PF3D7_1107400 – DNA repair protein RAD51 homolog, Plasmodium falciparum

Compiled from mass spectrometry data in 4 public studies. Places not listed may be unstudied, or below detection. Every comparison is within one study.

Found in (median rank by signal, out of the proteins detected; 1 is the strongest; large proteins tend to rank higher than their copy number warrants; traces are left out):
• asexual blood stage (Plasmodium falciparum with Homo sapiens) [no. 1400 of 5900 (1 study)]
• gametocytes [no. 1400 of 4300 (1 study)]
• cultured cells [no. 1700 of 3800 (2 studies, 1600 to 1700)]
• cultured cells (Plasmodium falciparum with Homo sapiens) [no. 1600 of 2600 (1 study)]

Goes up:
• Plasmodium falciparum parasites in cultured human red blood cells, whole cell lysate; GID2 knockout vs wild type: 1.8× (n=5)